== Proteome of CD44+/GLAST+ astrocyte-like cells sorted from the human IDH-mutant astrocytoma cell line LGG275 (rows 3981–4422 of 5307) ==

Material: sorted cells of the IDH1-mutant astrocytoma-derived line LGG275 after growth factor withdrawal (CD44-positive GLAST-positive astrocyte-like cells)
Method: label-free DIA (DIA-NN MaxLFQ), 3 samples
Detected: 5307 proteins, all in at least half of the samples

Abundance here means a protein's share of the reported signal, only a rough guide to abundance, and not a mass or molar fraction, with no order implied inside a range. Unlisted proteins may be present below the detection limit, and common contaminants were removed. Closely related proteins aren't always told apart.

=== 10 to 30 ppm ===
Gene	Protein id
AAR2	Q9Y312
AARSD1	Q9BTE6
ABCB10	Q9NRK6
ABCD4	O14678
ABT1	Q9ULW3
ACP6	Q9NPH0
ACSL1	P33121
ADAM10	O14672
ADCY8	P40145
AFG2A	Q8NB90
AGAP3	Q96P47
AGO2	Q9UKV8
AGO3	Q9H9G7
AIDA	Q96BJ3
ALG12	Q9BV10
AMER2	Q8N7J2
AMZ2	Q86W34
ANAPC7	Q9UJX3
ANKHD1	Q8IWZ3
ANO6	Q4KMQ2
AP3M2	P53677
AP3S2	P59780
APIP	Q96GX9
ARB2A	Q8WUF8
ARHGAP21	Q5T5U3
ARID1B	Q8NFD5
ARID2	Q68CP9
ARK2N	Q96B23
ARL10	Q8N8L6
ARL6IP4	Q66PJ3
ARMC8	Q8IUR7
ARNT2	Q9HBZ2
ASAP2	O43150
ATE1	O95260
ATG5	Q9H1Y0
ATL2	Q8NHH9
ATP6V1G2	O95670
ATRN	O75882
BAG2	O95816
BAG3	O95817
BBS2	Q9BXC9
BCLAF3	A2AJT9
BMS1	Q14692
BNIP3L	O60238
BOD1L1	Q8NFC6
BORCS6	Q96GS4
BYSL	Q13895
C1orf198	Q9H425
C3orf38	Q5JPI3
C6orf47	O95873
CACHD1	Q5VU97
CAMSAP2	Q08AD1
CAPS	Q13938
CASTOR2	A6NHX0
CCNT1	O60563
CDC123	O75794
CDK2	P24941
CDO1	Q16878
CDYL	Q9Y232
CERS5	Q8N5B7
CERS6	Q6ZMG9
CHD1L	Q86WJ1
CHD2	O14647
CHDH	Q8NE62
CLCN3	P51790
CLCN6	P51797
CLIC2	O15247
CLP1	Q92989
CNNM3	Q8NE01
CNOT10	Q9H9A5
CNOT2	Q9NZN8
CNRIP1	Q96F85
COG3	Q96JB2
COG4	Q9H9E3
COG5	Q9UP83
COG8	Q96MW5
COMMD1	Q8N668
COQ3	Q9NZJ6
COX11	Q9Y6N1
CPD	O75976
CPE	P16870
CREBBP	Q92793
CRELD2	Q6UXH1
CRNKL1	Q9BZJ0
CRTAP	O75718
CSNK1G2/CSNK1G3	P78368
CUSTOS	Q96C57
CWC22	Q9HCG8
CWC27	Q6UX04
CWF19L1	Q69YN2
CXXC1	Q9P0U4
CYRIA	Q9H0Q0
DAB2IP	Q5VWQ8
DAP	P51397
DCAF16	Q9NXF7
DCAF8	Q5TAQ9
DCUN1D5	Q9BTE7
DDX20	Q9UHI6
DDX56	Q9NY93
DENND5A	Q6IQ26
DERL2	Q9GZP9
DHFR	P00374
DHRS11	Q6UWP2
DHRS13	Q6UX07
DHRSX	Q8N5I4
DHX16	O60231
DIMT1	Q9UNQ2
DNAJC17	Q9NVM6
DNAJC5	Q9H3Z4
DOHH	Q9BU89
DPM3	Q9P2X0
DPY19L4	Q7Z388
DUS3L	Q96G46
DVL2	O14641
EIF4ENIF1	Q9NRA8
ELP4	Q96EB1
EML3	Q32P44
ENDOG	Q14249
ENOSF1	Q7L5Y1
ERCC1	P07992
ERCC2	P18074
ESF1	Q9H501
ESS2	Q96DF8
EXOC6B	Q9Y2D4
EXOSC5	Q9NQT4
EXT2	Q93063
FAM107B	Q9H098
FAM133B	Q5BKY9
FAM234A	Q9H0X4
FAM8A1	Q9UBU6
FASTKD2	Q9NYY8
FASTKD5	Q7L8L6
FBXL20	Q96IG2
FBXO21	O94952
FBXO22	Q8NEZ5
FDX1	P10109
FER	P16591
FKBP7	Q9Y680
FLII	Q13045
FLYWCH2	Q96CP2
FNDC3A	Q9Y2H6
FNTB	P49356
GADD45GIP1	Q8TAE8
GAS2	O43903
GATC	O43716
GCFC2	P16383
GEMIN4	P57678
GGA1	Q9UJY5
GGPS1	O95749
GJA1	P17302
GLE1	Q53GS7
GLS	O94925
GNA12	Q03113
GNB5	O14775
GNPNAT1	Q96EK6
GOLGA4	Q13439
GPSM1	Q86YR5
GRAMD1A	Q96CP6
GRAMD4	Q6IC98
GTF2H1	P32780
GTF2H4	Q92759
HDAC3	O15379
HECTD3	Q5T447
HERC1	Q15751
HIF1AN	Q9NWT6
HLA-B	P01889
HMGXB4	Q9UGU5
HOMER1	Q86YM7
IFT140	Q96RY7
IKBKB	O14920
IMPACT	Q9P2X3
INPP4A	Q96PE3
INTS1	Q8N201
INTS13	Q9NVM9
INTS14	Q96SY0
INTS3	Q68E01
IP6K1	Q92551
IPO13	O94829
IRAK1	P51617
ITPKB	P27987
ITPRIP	Q8IWB1
JUP	P14923
KAT7	O95251
KCTD7	Q96MP8
KDM3A	Q9Y4C1
KIDINS220	Q9ULH0
KIF3A	Q9Y496
KRI1	Q8N9T8
KSR1	Q8IVT5
LAMB2	P55268
LPAR1	Q92633
LRCH3	Q96II8
MALSU1	Q96EH3
MAN1A2	O60476
MAN2B2	Q9Y2E5
MANBA	O00462
MAPK12	P53778
MAU2	Q9Y6X3
MCM3AP	O60318
ME3	Q16798
MED23	Q9ULK4
MED25	Q71SY5
MED8	Q96G25
METTL1	Q9UBP6
METTL2B	Q6P1Q9
MEX3A	A1L020
MFN1	Q8IWA4
Mgu	P10746
MIA2	Q96PC5
MIA3	Q5JRA6
MICAL1	Q8TDZ2
MID1	O15344
MIF4GD	A9UHW6
MINPP1	Q9UNW1
MLH1	P40692
MNAT1	P51948
MOB3A	Q96BX8
MOCS3	O95396
MPHOSPH8	Q99549
MPV17L2	Q567V2
MRI1	Q9BV20
MRPS12	O15235
MRPS21	P82921
MTMR1	Q13613
MTMR9	Q96QG7
MYL6B	P14649
MYO1C	O00159
NAA25	Q14CX7
NBEA	Q8NFP9
NCAPD2	Q15021
NCAPH	Q15003
NCDN	Q9UBB6
NCOR2	Q9Y618
NHERF2	Q15599
NHLRC3	Q5JS37
NLGN3	Q9NZ94
NOL10	Q9BSC4
NOL4L	Q96MY1
NOMO2	Q5JPE7
NOP14	P78316
NRDC	O43847
NRF1	Q16656
NUP42	O15504
OARD1	Q9Y530
OPTN	Q96CV9
PAK1IP1	Q9NWT1
PAK4	O96013
PALS1	Q8N3R9
PAXBP1	Q9Y5B6
PDPK1	O15530
PEX11G	Q96HA9
PEX16	Q9Y5Y5
PEX19	P40855
PGGT1B	P53609
PGS1	Q32NB8
PHF14	O94880
PHF23	Q9BUL5
PHIP	Q8WWQ0
PHLPP1	O60346
PIEZO1	Q92508
PIK3R4	Q99570
PIP4K2A	P48426
PISD	Q9UG56
PKN2	Q16513
PLCD1	P51178
PLD2	O14939
PLEKHB1	Q9UF11
PML	P29590
POLD2	P49005
POLG	P54098
POMGNT2	Q8NAT1
POP1	Q99575
PPIC	P45877
PPP1R12C	Q9BZL4
PPP1R2	P41236
PPP1R9A	Q9ULJ8
PPP3R1	P63098
PSEN1	P49768
PSME4	Q14997
PTPMT1	Q8WUK0
PTPN9	P43378
PTRHD1	Q6GMV3
PUS1	Q9Y606
QPRT	Q15274
RABEP1	Q15276
RAI14	Q9P0K7
RALGAPA1	Q6GYQ0
RAP1GAP	P47736
RASA1	P20936
RB1	P06400
RBM7	Q9Y580
RCL1	Q9Y2P8
RFC1	P35251
RGS12	O14924
RIF1	Q5UIP0
RMC1	Q96DM3
RNF2	Q99496
RNF213	Q63HN8
RNF7	Q9UBF6
RPAP3	Q9H6T3
RPUSD2	Q8IZ73
RRP7A	Q9Y3A4
RRP8	O43159
RSPRY1	Q96DX4
RSRC2	Q7L4I2
RTF2	Q9BY42
RXRB	P28702
S100A11	P31949
SAP130	Q9H0E3
SASH1	O94885
SCAI	Q8N9R8
SCFD2	Q8WU76
SCO2	O43819
SEC11C	Q9BY50
SEC14L2	O76054
SETD3	Q86TU7
SIN3B	O75182
SLC25A15	Q9Y619
SLC25A40	Q8TBP6
SLC2A13	Q96QE2
SLC4A1AP	Q9BWU0
SLC9A6	Q92581
SMAD1	Q15797
SMAD4	Q13485
SMAP2	Q8WU79
SMARCA2	P51531
SMC6	Q96SB8
SMG8	Q8ND04
SMG9	Q9H0W8
SMYD3	Q9H7B4
SNAPIN	O95295
SNTB2	Q13425
SNX14	Q9Y5W7
SNX24	Q9Y343
SNX32	Q86XE0
SOAT1	P35610
SORBS3	O60504
SOS1	Q07889
SPIN2B	Q9BPZ2
SPTLC2	O15270
SRP19	P09132
STAT5B	P51692
STX6	O43752
SUDS3	Q9H7L9
SUOX	P51687
SURF6	O75683
SV2A	Q7L0J3
SVIL	O95425
SWAP70	Q9UH65
SYNE1	Q8NF91
TAF9B	Q9HBM6
TAP2	Q03519
TASOR	Q9UK61
TBCC	Q15814
TBP	P20226
TELO2	Q9Y4R8
THAP11	Q96EK4
THG1L	Q9NWX6
TLCD1	Q96CP7
TLCD3A	Q8TBR7
TLK2	Q86UE8
TMEM147	Q9BVK8
TMEM168	Q9H0V1
TMEM63B	Q5T3F8
TMEM68	Q96MH6
TMSB15A/TMSB15B/TMSB15C	P0CG34
TMUB1	Q9BVT8
TRAFD1	O14545
TRAPPC10	P48553
TRAPPC2L	Q9UL33
TRAPPC9	Q96Q05
TRIM3	O75382
TRIM56	Q9BRZ2
TRIP11	Q15643
TRMT6	Q9UJA5
TRMT61A	Q96FX7
TRPS1	Q9UHF7
TSC22D1	Q15714
TSEN34	Q9BSV6
TSPAN14	Q8NG11
UBAP1	Q9NZ09
UBE3C	Q15386
UBL4A	P11441
UBR1	Q8IWV7
UBR5	O95071
UBR7	Q8N806
UBTD2	Q8WUN7
UNK	Q9C0B0
UPF2	Q9HAU5
USP19	O94966
USP24	Q9UPU5
USP30	Q70CQ3
UTP3	Q9NQZ2
UTP4	Q969X6
VPS13A	Q96RL7
VPS39	Q96JC1
VPS8	Q8N3P4
WAPL	Q7Z5K2
WASF3	Q9UPY6
WDR4	P57081
WDR47	O94967
WDR59	Q6PJI9
WDR74	Q6RFH5
XIAP	P98170
XPO4	Q9C0E2
XRCC4	Q13426
YPEL5	P62699
YTHDF1	Q9BYJ9
ZBTB20	Q9HC78
ZC3H13	Q5T200
ZCCHC8	Q6NZY4
ZDHHC17	Q8IUH5
ZFAND6	Q6FIF0
ZMAT2	Q96NC0
ZMIZ1	Q9ULJ6
ZMYM3	Q14202
ZNF462	Q96JM2
ZNF598	Q86UK7
ZSCAN18	Q8TBC5
ZZEF1	O43149

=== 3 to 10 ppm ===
Gene	Protein id
BRD8	Q9H0E9
CFAP298	P57076
DENND2B	P78524
ELP6	Q0PNE2
EYA4	O95677
HEATR3	Q7Z4Q2
HSD17B7	P56937
JMJD6	Q6NYC1
MT-CO3	P00414
MXRA7	P84157
NUDT8	Q8WV74
OXNAD1	Q96HP4
PAQR4	Q8N4S7
PLXNB1	O43157
PPFIBP1	Q86W92
PRKAR2B	P31323
PUM3	Q15397
TBCEL	Q5QJ74
TFB1M	Q8WVM0
TRIM41	Q8WV44
VIPAS39	Q9H9C1
YJU2	Q9BW85